## arsC-1 (Arsenate reductase) in Pseudomonas putida

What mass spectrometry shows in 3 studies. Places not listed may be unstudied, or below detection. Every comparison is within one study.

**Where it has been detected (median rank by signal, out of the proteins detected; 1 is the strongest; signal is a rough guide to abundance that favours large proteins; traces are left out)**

- cultured cells — rank 1100 of 1700 (3 studies, 870 to 1200)

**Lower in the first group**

- 24 h vs 8 h in deepwell plates [Pseudomonas putida KT2440 engineered strain 2595]: 15-fold (n=3)
- 48 h vs 8 h in deepwell plates [Pseudomonas putida KT2440 engineered strain 2595]: 6.4-fold (n=3)
- 24 h vs 8 h in tubes [Pseudomonas putida KT2440 engineered strain 2595]: 1.9-fold (n=3)
- 48 h vs 8 h in tubes [Pseudomonas putida KT2440 engineered strain 2595]: 28-fold (n=3)